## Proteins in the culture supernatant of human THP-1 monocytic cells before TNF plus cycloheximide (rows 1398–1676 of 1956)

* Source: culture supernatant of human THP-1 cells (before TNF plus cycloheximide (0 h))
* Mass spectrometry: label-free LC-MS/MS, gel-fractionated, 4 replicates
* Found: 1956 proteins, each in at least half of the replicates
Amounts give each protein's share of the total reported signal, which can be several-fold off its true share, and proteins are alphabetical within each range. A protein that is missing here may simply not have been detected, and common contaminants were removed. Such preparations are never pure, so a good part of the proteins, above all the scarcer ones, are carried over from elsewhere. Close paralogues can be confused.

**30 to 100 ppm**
Gene name	Protein id	Name	Known location
AK6	Q9Y3D8	Adenylate kinase isoenzyme 6	cytoplasm and nucleus
ANKFY1	Q9P2R3	Rabankyrin-5	cytoplasm and endosome membrane
API5	Q9BZZ5	Apoptosis inhibitor 5	nucleus and cytoplasm
CAD	P27708	Multifunctional protein CAD	cytoplasm and nucleus
CANX	P27824	Calnexin	endoplasmic reticulum and mitochondrion
CCDC124	Q96CT7	Coiled-coil domain-containing protein 124	cytoplasm and cytoskeleton
CDC5L	Q99459	Cell division cycle 5-like protein	nucleus and cytoplasm
COMP	P49747	Cartilage oligomeric matrix protein	secreted and extracellular space
CPSF1	Q10570	Cleavage and polyadenylation specificity factor subunit 1	nucleus and nucleoplasm
CRABP1	P29762	Cellular retinoic acid-binding protein 1	cytoplasm
CSNK2B	P67870	Casein kinase II subunit beta	nucleus
CUL3	Q13618	Cullin-3	nucleus and Golgi
DIP2B	Q9P265	Disco-interacting protein 2 homolog B	cell projection and dendrite
DNM1L	O00429	Dynamin-1-like protein	cytoplasm and cytosol
DPP7	Q9UHL4	Dipeptidyl peptidase 2	lysosome and cytoplasmic vesicle
ECPAS	Q5VYK3	Proteasome adapter and scaffold protein ECM29	endoplasmic reticulum and endosome
EIF3C/EIF3CL	Q99613	Eukaryotic translation initiation factor 3 subunit C	cytoplasm
EIF3L	Q9Y262	Eukaryotic translation initiation factor 3 subunit L	cytoplasm
EIF5	P55010	Eukaryotic translation initiation factor 5	cytoplasm
EXOSC6	Q5RKV6	Exosome complex component MTR3	cytoplasm and nucleus
EXOSC9	Q06265	Exosome complex component RRP45	cytoplasm and nucleus
F11R	Q9Y624	Junctional adhesion molecule A	cell junction and tight junction
FAHD2A/FAHD2B	Q96GK7	Oxaloacetate tautomerase FAHD2A, mitochondrial	mitochondrion
FAM98B	Q52LJ0	Protein FAM98B	nucleus and cytoplasm
FNTB	P49356	Protein farnesyltransferase subunit beta	
GDI1	P31150	Rab GDP dissociation inhibitor alpha	cytoplasm and Golgi
HIF1AN	Q9NWT6	Hypoxia-inducible factor 1-alpha inhibitor	nucleus and cytoplasm
IDH3B	O43837	Isocitrate dehydrogenase [NAD] subunit beta, mitochondrial	mitochondrion
IGF2R	P11717	Cation-independent mannose-6-phosphate receptor	Golgi and endosome membrane
IVD	P26440	Isovaleryl-CoA dehydrogenase, mitochondrial	mitochondrion
LAMTOR1	Q6IAA8	Ragulator complex protein LAMTOR1	lysosome and late endosome membrane
LILRB4	Q8NHJ6	Leukocyte immunoglobulin-like receptor subfamily B member 4	cell membrane
LRG1	P02750	Leucine-rich alpha-2-glycoprotein	secreted
LSM1	O15116	U6 snRNA-associated Sm-like protein LSm1	cytoplasm and p-body
LYAR	Q9NX58	Cell growth-regulating nucleolar protein	nucleus and nucleolus
MAGEB2	O15479	Melanoma-associated antigen B2	
MAN2B2	Q9Y2E5	Epididymis-specific alpha-mannosidase	secreted
MON2	Q7Z3U7	Protein MON2 homolog	early endosome membrane
MYO1G	B0I1T2	Unconventional myosin-Ig	cell membrane and cell projection
NAA25	Q14CX7	N-alpha-acetyltransferase 25, NatB auxiliary subunit	cytoplasm
NAGA	P17050	Alpha-N-acetylgalactosaminidase	lysosome
NAP1L4	Q99733	Nucleosome assembly protein 1-like 4	nucleus and cytoplasm
NAPG	Q99747	Gamma-soluble NSF attachment protein	membrane and Golgi
NCAM1	P13591	Neural cell adhesion molecule 1	cell membrane and secreted
NCAPG	Q9BPX3	Condensin complex subunit 3	nucleus and cytoplasm
NEO1	Q92859	Neogenin	cell membrane
NHLRC3	Q5JS37	NHL repeat-containing protein 3	secreted
NIPSNAP1/NIPSNAP2	Q9BPW8	Protein NipSnap homolog 1	mitochondrion
NOP10	Q9NPE3	H/ACA ribonucleoprotein complex subunit 3	nucleus and nucleolus
NOP58	Q9Y2X3	Nucleolar protein 58	nucleus and nucleolus
NSUN2	Q08J23	RNA cytosine C(5)-methyltransferase NSUN2	nucleus and nucleolus
OGFR	Q9NZT2	Opioid growth factor receptor	cytoplasm and nucleus
PLOD3	O60568	Multifunctional procollagen lysine hydroxylase and glycosyltransferase LH3	rough endoplasmic reticulum and endoplasmic reticulum
POLR1G	O15446	DNA-directed RNA polymerase I subunit RPA34	nucleus and nucleolus
PPP1CB	P62140	Serine/threonine-protein phosphatase PP1-beta catalytic subunit	cytoplasm and nucleus
PRKACB	P22694	cAMP-dependent protein kinase catalytic subunit beta	cytoplasm and cell membrane
PRKCD	Q05655	Protein kinase C delta type	cytoplasm and perinuclear region
PRKDC	P78527	DNA-dependent protein kinase catalytic subunit	nucleus and nucleolus
PRMT5	O14744	Protein arginine N-methyltransferase 5	cytoplasm and nucleus
PRMT6	Q96LA8	Protein arginine N-methyltransferase 6	nucleus
PRPF19	Q9UMS4	Pre-mRNA-processing factor 19	nucleus and nucleoplasm
PRPF40A/PRPF40B	O75400	Pre-mRNA-processing factor 40 homolog A	nucleus
PSMC1	P62191	26S proteasome regulatory subunit 4	cytoplasm and nucleus
PSMD9	O00233	26S proteasome non-ATPase regulatory subunit 9	
PSME4	Q14997	Proteasome activator complex subunit 4	cytoplasm and cytosol
RCOR1	Q9UKL0	REST corepressor 1	nucleus
RFK	Q969G6	Riboflavin kinase	cytoplasm
RRP9	O43818	U3 small nucleolar RNA-interacting protein 2	nucleus and nucleolus
RTRAF	Q9Y224	RNA transcription, translation and transport factor protein	nucleus and cytoplasm
SART1	O43290	U4/U6.U5 tri-snRNP-associated protein 1	nucleus
SHMT1	P34896	Serine hydroxymethyltransferase, cytosolic	cytoplasm
SLC7A5	Q01650	Large neutral amino acids transporter small subunit 1	apical cell membrane and cell membrane
SSU72	Q9NP77	RNA polymerase II subunit A C-terminal domain phosphatase SSU72	nucleus and cytoplasm
TES	Q9UGI8	Testin	cytoplasm and cell junction
THUMPD1	Q9NXG2	THUMP domain-containing protein 1	
TOMM22	Q9NS69	Mitochondrial import receptor subunit TOM22 homolog	mitochondrion
TOP1	P11387	DNA topoisomerase 1	nucleus and nucleolus
TSPAN14	Q8NG11	Tetraspanin-14	cell membrane
TTLL12	Q14166	Tubulin--tyrosine ligase-like protein 12	cytoplasm and midbody
TUBG1/TUBG2	P23258	Tubulin gamma-1 chain	cytoplasm and cytoskeleton
UBA6	A0AVT1	Ubiquitin-like modifier-activating enzyme 6	
USP4	Q13107	Ubiquitin carboxyl-terminal hydrolase 4	cytoplasm and nucleus
ZC3HAV1L	Q96H79	Zinc finger CCCH-type antiviral protein 1-like	
ZYX	Q15942	Zyxin	cytoplasm and cytoskeleton

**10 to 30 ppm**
Symbol	Accession	Description	Known location
AAMP	Q13685	Angio-associated migratory cell protein	cell membrane and cytoplasm
ABCE1	P61221	ATP-binding cassette sub-family E member 1	cytoplasm and mitochondrion
ACADS	P16219	Short-chain specific acyl-CoA dehydrogenase, mitochondrial	mitochondrion
ACBD3	Q9H3P7	Golgi resident protein GCP60	Golgi and mitochondrion
ADGRL2	O95490	Adhesion G protein-coupled receptor L2	postsynaptic cell membrane
AEBP1	Q8IUX7	Adipocyte enhancer-binding protein 1	secreted and cytoplasm
AKAP1	Q92667	A-kinase anchor protein 1, mitochondrial	mitochondrion
ANO6	Q4KMQ2	Anoctamin-6	cell membrane
ANP32B	Q92688	Acidic leucine-rich nuclear phosphoprotein 32 family member B	nucleus and cytoplasm
ANXA11	P50995	Annexin A11	cytoplasm and melanosome
AP2A2	O94973	AP-2 complex subunit alpha-2	cell membrane and membrane
AP2B1	P63010	AP-2 complex subunit beta	cell membrane and membrane
ARHGAP4	P98171	Rho GTPase-activating protein 4	cytoplasm
ARHGEF2	Q92974	Rho guanine nucleotide exchange factor 2	cytoplasm and cytoskeleton
ARSB	P15848	Arylsulfatase B	lysosome and cell surface
ATP5MK	Q96IX5	ATP synthase F(0) complex subunit k, mitochondrial	mitochondrion
ATP6V1D	Q9Y5K8	V-type proton ATPase subunit D	membrane and cytoplasmic vesicle
BABAM1	Q9NWV8	BRISC and BRCA1-A complex member 1	cytoplasm and nucleus
BAG6	P46379	Large proline-rich protein BAG6	cytoplasm and cytosol
BCL2L13	Q9BXK5	Bcl-2-like protein 13	mitochondrion and nucleus
BSG	P35613	Basigin	melanosome and cell membrane
C12orf57	Q99622	Protein C10	cytoplasm
C1orf50	Q9BV19	Uncharacterized protein C1orf50	
CAB39	Q9Y376	Calcium-binding protein 39	cytoplasm
CACNA2D1	P54289	Voltage-dependent calcium channel subunit alpha-2/delta-1	membrane and cell membrane
CARS1	P49589	Cysteine--tRNA ligase, cytoplasmic	cytoplasm
CAST	P20810	Calpastatin	
CCAR2	Q8N163	Cell cycle and apoptosis regulator protein 2	nucleus and cytoplasm
CCNH	P51946	Cyclin-H	nucleus
CLASP1	Q7Z460	CLIP-associating protein 1	cytoplasm and cytoskeleton
CMTM6	Q9NX76	CKLF-like MARVEL transmembrane domain-containing protein 6	cell membrane and early endosome membrane
CNBP	P62633	CCHC-type zinc finger nucleic acid binding protein	nucleus and cytoplasm
CNTN1	Q12860	Contactin-1	cell membrane
COL2A1	P02458	Collagen alpha-1(II) chain	secreted and extracellular space
COMMD2	Q86X83	COMM domain-containing protein 2	cytoplasm
COMMD4	Q9H0A8	COMM domain-containing protein 4	cytoplasm and nucleus
COPS7A	Q9UBW8	COP9 signalosome complex subunit 7a	cytoplasm and nucleus
CRTAP	O75718	Cartilage-associated protein	secreted and extracellular space
CSDE1	O75534	Cold shock domain-containing protein E1	cytoplasm and stress granule
CUL1	Q13616	Cullin-1	
CUTC	Q9NTM9	Copper homeostasis protein cutC homolog	cytoplasm and nucleus
CYB5B	O43169	Cytochrome b5 type B	mitochondrion
CYFIP1	Q7L576	Cytoplasmic FMR1-interacting protein 1	cytoplasm and perinuclear region
DDX1	Q92499	ATP-dependent RNA helicase DDX1	nucleus and cytoplasm
DDX42	Q86XP3	ATP-dependent RNA helicase DDX42	cytoplasm and nucleus
DNAH3	Q8TD57	Dynein axonemal heavy chain 3	cytoplasm and cytoskeleton
DNAJC17	Q9NVM6	DnaJ homolog subfamily C member 17	cytoplasm and nucleus
DOCK10	Q96BY6	Dedicator of cytokinesis protein 10	nucleus and cytoplasm
DYNC1H1	Q14204	Cytoplasmic dynein 1 heavy chain 1	cytoplasm and cytoskeleton
ENOSF1	Q7L5Y1	Mitochondrial enolase superfamily member 1	mitochondrion
ERLIN1	O75477	Erlin-1	endoplasmic reticulum
EXOSC3	Q9NQT5	Exosome complex component RRP40	cytoplasm and nucleus
FAP	Q12884	Prolyl endopeptidase FAP	cell surface and cell membrane
FBXO6	Q9NRD1	F-box only protein 6	cytoplasm
FIS1	Q9Y3D6	Mitochondrial fission 1 protein	mitochondrion and peroxisome
FKBP5	Q13451	Peptidyl-prolyl cis-trans isomerase FKBP5	cytoplasm and nucleus
FLII	Q13045	Protein flightless-1 homolog	nucleus and cytoplasm
FUOM	A2VDF0	Fucose mutarotase	
GINS2	Q9Y248	DNA replication complex GINS protein PSF2	nucleus and chromosome
GMPPA	Q96IJ6	Mannose-1-phosphate guanylyltransferase regulatory subunit alpha	cytoplasm
GMPR2	Q9P2T1	GMP reductase 2	
GSK3B	P49841	Glycogen synthase kinase-3 beta	cytoplasm and nucleus
H1-10	Q92522	Histone H1.10	nucleus and chromosome
HCLS1	P14317	Hematopoietic lineage cell-specific protein	membrane and cytoplasm
HDGFL2	Q7Z4V5	Hepatoma-derived growth factor-related protein 2	nucleus and cytoplasm
HEXB	P07686	Beta-hexosaminidase subunit beta	lysosome and cytoplasmic vesicle
HK1	P19367	Hexokinase-1	mitochondrion and cytoplasm
IFT27	Q9BW83	Intraflagellar transport protein 27 homolog	cell projection and cilium
KIF15	Q9NS87	Kinesin-like protein KIF15	cytoplasm and cytoskeleton
KIF23	Q02241	Kinesin-like protein KIF23	nucleus and cytoplasm
LAMB1	P07942	Laminin subunit beta-1	secreted and extracellular space
LIG1	P18858	DNA ligase 1	nucleus
LIMD2	Q9BT23	LIM domain-containing protein 2	cytoplasm and nucleus
LSM12	Q3MHD2	Protein LSM12	cytoplasm
LUC7L3	O95232	Luc7-like protein 3	nucleus
MAN2A1	Q16706	Alpha-mannosidase 2	Golgi
MAP1B	P46821	Microtubule-associated protein 1B	cytoplasm and cytoskeleton
MARCKSL1	P49006	MARCKS-related protein	cytoplasm and cytoskeleton
MCMBP	Q9BTE3	Mini-chromosome maintenance complex-binding protein	nucleus
MDP1	Q86V88	Magnesium-dependent phosphatase 1	
MECR	Q9BV79	Enoyl-[acyl-carrier-protein] reductase, mitochondrial	mitochondrion and cytoplasm
MESD	Q14696	LRP chaperone MESD	endoplasmic reticulum
MIF	P14174	Macrophage migration inhibitory factor	secreted and cytoplasm
MLEC	Q14165	Malectin	endoplasmic reticulum
MORF4L1	Q9UBU8	Mortality factor 4-like protein 1	nucleus
MRPL48	Q96GC5	Large ribosomal subunit protein mL48	mitochondrion
MYADM	Q96S97	Myeloid-associated differentiation marker	membrane
NAE1	Q13564	NEDD8-activating enzyme E1 regulatory subunit	cell membrane
NAPRT	Q6XQN6	Nicotinate phosphoribosyltransferase	cytoplasm and cytosol
NARS1	O43776	Asparagine--tRNA ligase, cytoplasmic	cytoplasm
NCF1/NCF1C/NCF1B	P14598	Neutrophil cytosol factor 1	cytoplasm and cytosol
NCKAP1L	P55160	Nck-associated protein 1-like	cell membrane and cytoplasm
NCSTN	Q92542	Nicastrin	membrane and cytoplasmic vesicle membrane
NDRG1	Q92597	Protein NDRG1	cytoplasm and cytosol
NLE1	Q9NVX2	Notchless protein homolog 1	nucleus and nucleolus
NOP2	P46087	28S rRNA (cytosine(4447)-C(5))-methyltransferase	nucleus and nucleolus
NRP2	O60462	Neuropilin-2	membrane and secreted
NUDCD3	Q8IVD9	NudC domain-containing protein 3	
OSBP	P22059	Oxysterol-binding protein 1	cytoplasm and cytosol
PAPOLA/PAPOLB	P51003	Poly(A) polymerase alpha	cytoplasm and nucleus
PARVG	Q9HBI0	Gamma-parvin	cell junction and focal adhesion
PCK2	Q16822	Phosphoenolpyruvate carboxykinase [GTP], mitochondrial	mitochondrion
PDCD10	Q9BUL8	Programmed cell death protein 10	cytoplasm and Golgi
PDPR	Q8NCN5	Pyruvate dehydrogenase phosphatase regulatory subunit, mitochondrial	mitochondrion
PDS5A	Q29RF7	Sister chromatid cohesion protein PDS5 homolog A	nucleus
PEX19	P40855	Peroxisomal biogenesis factor 19	cytoplasm and peroxisome
PIGR	P01833	Polymeric immunoglobulin receptor	cell membrane and secreted
PIP4K2A	P48426	Phosphatidylinositol 5-phosphate 4-kinase type-2 alpha	cell membrane and nucleus
PLEC	Q15149	Plectin	cytoplasm and cytoskeleton
PMVK	Q15126	Phosphomevalonate kinase	cytoplasm and cytosol
POLDIP3	Q9BY77	Polymerase delta-interacting protein 3	nucleus and cytoplasm
POLR2C	P19387	DNA-directed RNA polymerase II subunit RPB3	nucleus
PPME1	Q9Y570	Protein phosphatase methylesterase 1	
PPP3R1	P63098	Calcineurin subunit B type 1	cytoplasm and cytosol
PRPF8	Q6P2Q9	Pre-mRNA-processing-splicing factor 8	nucleus
PRRC2C	Q9Y520	Protein PRRC2C	cytoplasm and stress granule
PSMD3	O43242	26S proteasome non-ATPase regulatory subunit 3	
PSMG2	Q969U7	Proteasome assembly chaperone 2	nucleus
PTPRS	Q13332	Receptor-type tyrosine-protein phosphatase S	cell membrane and cell projection
PUS1	Q9Y606	Pseudouridylate synthase 1 homolog	mitochondrion and nucleus
RAB10	P61026	Ras-related protein Rab-10	cytoplasmic vesicle membrane and Golgi
RAB13	P51153	Ras-related protein Rab-13	cell membrane and cytoplasmic vesicle membrane
RAB21	Q9UL25	Ras-related protein Rab-21	endoplasmic reticulum and Golgi
RAB35	Q15286	Ras-related protein Rab-35	cell membrane and membrane
RAB4A	P20338	Ras-related protein Rab-4A	membrane and cytoplasm
RAB8B	Q92930	Ras-related protein Rab-8B	cell membrane and cytoplasmic vesicle
RAD23A	P54725	UV excision repair protein RAD23 homolog A	nucleus
RANGAP1	P46060	Ran GTPase-activating protein 1	cytoplasm and nucleus
RARS1	P54136	Arginine--tRNA ligase, cytoplasmic	cytoplasm and cytosol
RB1	P06400	Retinoblastoma-associated protein	nucleus and cytoplasm
RBM25	P49756	RNA-binding protein 25	nucleus and cytoplasm
RFC3	P40938	Replication factor C subunit 3	nucleus
RNMT	O43148	mRNA cap guanine-N(7) methyltransferase	nucleus
RO60	P10155	RNA-binding protein RO60	cytoplasm
RPP40	O75818	Ribonuclease P protein subunit p40	nucleus and nucleolus
RSL1D1	O76021	Ribosomal L1 domain-containing protein 1	nucleus and nucleolus
SAAL1	Q96ER3	Protein SAAL1	nucleus
SAMHD1	Q9Y3Z3	Deoxynucleoside triphosphate triphosphohydrolase SAMHD1	nucleus and chromosome
SAP30BP	Q9UHR5	SAP30-binding protein	nucleus
SATB1	Q01826	DNA-binding protein SATB1	nucleus and pml body
SBDS	Q9Y3A5	Ribosome maturation protein SBDS	cytoplasm and nucleus
SDF2L1	Q9HCN8	Stromal cell-derived factor 2-like protein 1	endoplasmic reticulum
SEPTIN5	Q99719	Septin-5	cytoplasm and cytoskeleton
SIRT5	Q9NXA8	NAD-dependent protein deacylase sirtuin-5, mitochondrial	mitochondrion and cytoplasm
SKIC2	Q15477	Superkiller complex protein 2	nucleus and cytoplasm
SLC16A1	P53985	Monocarboxylate transporter 1	cell membrane and basolateral cell membrane
SLC16A3	O15427	Monocarboxylate transporter 4	cell membrane and basolateral cell membrane
SLIRP	Q9GZT3	SRA stem-loop-interacting RNA-binding protein, mitochondrial	mitochondrion and nucleus
SLTM	Q9NWH9	SAFB-like transcription modulator	nucleus
SMARCA5	O60264	SWI/SNF-related matrix-associated actin-dependent regulator of chromatin subfamily A member 5	nucleus and chromosome
SMC1A	Q14683	Structural maintenance of chromosomes protein 1A	nucleus and chromosome
SMC2	O95347	Structural maintenance of chromosomes protein 2	nucleus and cytoplasm
SMU1	Q2TAY7	WD40 repeat-containing protein SMU1	cytoplasm and nucleus
SPC25	Q9HBM1	Kinetochore protein Spc25	nucleus and chromosome
SRI	P30626	Sorcin	cytoplasm and sarcoplasmic reticulum membrane
SRSF11	Q05519	Serine/arginine-rich splicing factor 11	nucleus
SRSF2	Q01130	Serine/arginine-rich splicing factor 2	nucleus and nucleoplasm
SRSF6	Q13247	Serine/arginine-rich splicing factor 6	nucleus
STAG2	Q8N3U4	Cohesin subunit SA-2	nucleus and chromosome
STAM	Q92783	Signal transducing adapter molecule 1	cytoplasm and early endosome membrane
SUCLA2	Q9P2R7	Succinate--CoA ligase [ADP-forming] subunit beta, mitochondrial	mitochondrion
SURF4	O15260	Surfeit locus protein 4	endoplasmic reticulum and Golgi
TERF2IP	Q9NYB0	Telomeric repeat-binding factor 2-interacting protein 1	nucleus and cytoplasm
TFRC	P02786	Transferrin receptor protein 1	cell membrane and melanosome
TGFBI	Q15582	Transforming growth factor-beta-induced protein ig-h3	secreted and extracellular space
THOC2	Q8NI27	THO complex subunit 2	nucleus and cytoplasm
TIGAR	Q9NQ88	Fructose-2,6-bisphosphatase TIGAR	cytoplasm and nucleus
TMED10	P49755	Transmembrane emp24 domain-containing protein 10	endoplasmic reticulum and Golgi
TOMM20	Q15388	Mitochondrial import receptor subunit TOM20 homolog	mitochondrion
TOMM34	Q15785	Mitochondrial import receptor subunit TOM34	cytoplasm and mitochondrion
TOP2A	P11388	DNA topoisomerase 2-alpha	cytoplasm and nucleus
TRAP1	Q12931	Heat shock protein 75 kDa, mitochondrial	mitochondrion
TRAPPC4	Q9Y296	Trafficking protein particle complex subunit 4	postsynaptic cell membrane and Golgi
TRNT1	Q96Q11	CCA tRNA nucleotidyltransferase 1, mitochondrial	mitochondrion and cytoplasm
TUBB2A/TUBB2B	Q13885	Tubulin beta-2A chain	cytoplasm and cytoskeleton
TXNDC9	O14530	Thioredoxin domain-containing protein 9	cytoplasm and nucleus
TXNL4A	P83876	Thioredoxin-like protein 4A	nucleus
U2AF1	Q01081	Splicing factor U2AF 35 kDa subunit	nucleus
UAP1	Q16222	UDP-N-acetylhexosamine pyrophosphorylase	cytoplasm and cytosol
UBE2E3	Q969T4	Ubiquitin-conjugating enzyme E2 E3	nucleus and cytoplasm
UBE2J1	Q9Y385	Ubiquitin-conjugating enzyme E2 J1	endoplasmic reticulum
UBE2T	Q9NPD8	Ubiquitin-conjugating enzyme E2 T	nucleus
UBE3A	Q05086	Ubiquitin-protein ligase E3A	cytoplasm and nucleus
UCK2	Q9BZX2	Uridine-cytidine kinase 2	
UQCRC2	P22695	Cytochrome b-c1 complex subunit 2, mitochondrial	mitochondrion
VLDLR	P98155	Very low-density lipoprotein receptor	cell membrane and membrane
WAS	P42768	Actin nucleation-promoting factor WAS	cytoplasm and cytoskeleton
WDFY1	Q8IWB7	WD repeat and FYVE domain-containing protein 1	early endosome
WNK1	Q9H4A3	Serine/threonine-protein kinase WNK1	cytoplasm and nucleus
XPO4	Q9C0E2	Exportin-4	cytoplasm and nucleus
XRN2	Q9H0D6	5'-3' exoribonuclease 2	nucleus and nucleolus
YKT6	O15498	Synaptobrevin homolog YKT6	cytoplasm and cytosol
ZBTB8OS	Q8IWT0	Protein archease	
ZMPSTE24	O75844	CAAX prenyl protease 1 homolog	endoplasmic reticulum and nucleus
ZW10	O43264	Centromere/kinetochore protein zw10 homolog	cytoplasm and endoplasmic reticulum